**Arabidopsis thaliana TS1 Threonine synthase 1, chloroplastic**

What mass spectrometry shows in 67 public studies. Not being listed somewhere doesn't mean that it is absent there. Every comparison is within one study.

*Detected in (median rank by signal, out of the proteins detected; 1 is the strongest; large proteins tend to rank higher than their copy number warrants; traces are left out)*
mature pollen [rank 380 of 3700 (1 study)]
rosette [rank 310 of 2500 (5 studies, 240 to 900)]
cell suspension culture [rank 460 of 4800 (1 study)]
seedling [rank 470 of 3800 (18 studies, middle half 420 to 570)]
leaf epidermis (Arabidopsis thaliana with Fusarium graminearum) [rank 490 of 3600 (1 study)]
whole plant [rank 580 of 4600 (5 studies, 440 to 1700)]
shoot [rank 580 of 4100 (6 studies, 260 to 1100)]
leaf [rank 510 of 2300 (16 studies, middle half 400 to 640)]
cultured cells [rank 650 of 3500 (3 studies, 210 to 670)]
seedling (Arabidopsis thaliana with Actinacidiphila cocklensis) [rank 560 of 2400 (1 study)]
leaf epidermis [rank 720 of 3700 (1 study)]
seedling (Arabidopsis thaliana with Actinacidiphila bryophytorum) [rank 660 of 2400 (1 study)]
root [rank 950 of 4800 (7 studies, 400 to 1400)]
seed [rank 730 of 1400 (3 studies, 650 to 1400)]
embryo [rank 870 of 1900 (1 study)]
dry seed [rank 1200 of 2800 (1 study)]

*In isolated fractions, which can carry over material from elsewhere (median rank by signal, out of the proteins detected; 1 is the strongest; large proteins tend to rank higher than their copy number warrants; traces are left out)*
cotyledon, soluble fraction [rank 130 of 1800 (1 study)]
cell suspension culture, soluble fraction [rank 320 of 6000 (1 study)]
leaf, ammonium sulfate fraction [rank 230 of 1300 (1 study)]
leaf, chloroplasts [rank 260 of 1400 (1 study)]
leaf, apoplastic fluid [rank 360 of 1300 (1 study)]
hypocotyl, cytosol [rank 610 of 2900 (1 study)]

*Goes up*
seeds of Arabidopsis thaliana Col-0 | 26 h vs 6 h after imbibition | 1.8-fold (n=3)
seeds of Arabidopsis thaliana accession Cvi-0 | imbibed (48 h) vs after-ripened seeds, monosomal fraction | 2.1-fold (n=3)

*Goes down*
seeds of Arabidopsis thaliana Col-0 | 72 h vs 48 h after imbibition | 1.7-fold (n=3)
Arabidopsis thaliana plants | nitrogen starvation vs control with nitrogen, in atg5 knockout | 1.6-fold (n=4)
Arabidopsis thaliana plants | nitrogen starvation vs control with nitrogen, in atg7 knockout | 1.6-fold (n=4)
Arabidopsis thaliana plants | nitrogen starvation vs control with nitrogen, in atg8 nine-gene mutant | 1.6-fold (n=4)

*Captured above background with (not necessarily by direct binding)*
streptavidin pull-downs of biotinylated proteins from Arabidopsis thaliana seedlings | Turbo-FMT pull-down vs Turbo-YFP pull-down | quantified only in Turbo-FMT (n=3)